## queA (S-adenosylmethionine:tRNA ribosyltransferase-isomerase) in Proteus mirabilis

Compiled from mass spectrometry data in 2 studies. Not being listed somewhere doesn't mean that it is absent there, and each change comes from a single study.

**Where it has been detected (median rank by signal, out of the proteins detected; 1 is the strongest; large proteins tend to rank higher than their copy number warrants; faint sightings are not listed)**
  cultured cells; #740 of 1700 (1 study)
  biofilm (Proteus mirabilis with Escherichia coli with Enterococcus faecalis); #2200 of 5700 (1 study)
  biofilm (Proteus mirabilis with Enterococcus faecalis); #2100 of 5000 (1 study)
  biofilm (Proteus mirabilis with Escherichia coli); #2200 of 5300 (1 study)